Title: Glycine max LOC100305550 (Ribosomal protein) [C6SVL1]

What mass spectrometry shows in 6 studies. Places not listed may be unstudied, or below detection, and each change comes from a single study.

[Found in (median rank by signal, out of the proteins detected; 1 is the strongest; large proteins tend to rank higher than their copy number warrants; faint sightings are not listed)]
  radicle [rank 140 of 3100 (1 study)]
  tofu [rank 240 of 1300 (1 study)]
  alternative protein food [rank 480 of 4300 (1 study)]
  root [rank 720 of 5500 (1 study)]
  leaf [rank 780 of 1900 (1 study)]
  seed [rank 1300 of 3500 (1 study)]